**Macrophage-capping protein (I79_012882) in Cricetulus griseus**

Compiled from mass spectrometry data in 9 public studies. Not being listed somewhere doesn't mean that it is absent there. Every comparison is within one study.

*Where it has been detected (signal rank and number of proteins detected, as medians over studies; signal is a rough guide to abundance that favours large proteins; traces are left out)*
* CHO-K1 cells | rank 170 of 3000 (5 studies, 96 to 800)
* V79 cells | rank 650 of 2200 (1 study)
* CHO-K1GS cells | rank 1500 of 4700 (1 study)
* CHO cells | rank 830 of 1200 (1 study)

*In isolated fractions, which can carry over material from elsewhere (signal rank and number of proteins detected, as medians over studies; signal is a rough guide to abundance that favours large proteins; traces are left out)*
* CHO cells, subcellular fractions pooled | rank 350 of 4600 (1 study)
* CHO cells, culture medium | rank 210 of 1400 (1 study)